## Small molecules in medium from uninfected human red blood cell cultures by GC-MS

Culture supernatant was collected from human erythrocytes kept in RPMI 1640 with 10% human serum and hypoxanthine without parasites. The cultures were processed in parallel with Babesia divergens-infected cultures. The supernatant was cleared by centrifugation, extracted with acetonitrile and analysed by gas chromatography–mass spectrometry.

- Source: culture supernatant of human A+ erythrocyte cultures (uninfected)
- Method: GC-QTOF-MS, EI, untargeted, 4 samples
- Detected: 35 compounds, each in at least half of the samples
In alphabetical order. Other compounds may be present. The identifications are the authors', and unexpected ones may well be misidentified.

- 2-Hydroxybutyric acid
- Alanine
- Aminomalonic acid
- Arabitol or Ribitol
- Arachidonic acid
- Cholesterol
- Citramalic acid
- Erythronic acid
- Ethanolamine
- Fructose
- Fucose or 6-Deoxyglucose
- Galactose
- Gluconic acid or Galactonic acid
- Glucose
- Glutaric acid
- Glyceric acid
- Glycerol
- Hexose
- Linoleic acid
- Linolenic acid
- Myristic acid
- Oleic acid
- Oxalic acid
- Palmitic acid
- Palmitoleic acid
- Pentadecanoic acid
- Phosphodimethylethanolamine
- Phosphoric acid
- Picolinic acid
- Sorbitol
- Stearic acid
- Threonic acid
- Uracil
- Urea
- Vaccenic acid

Glucose and free fatty acids such as palmitic, oleic and linoleic acid are among the compounds detected. These come from the medium and its human serum supplement, and cholesterol and urea also derive largely from the serum.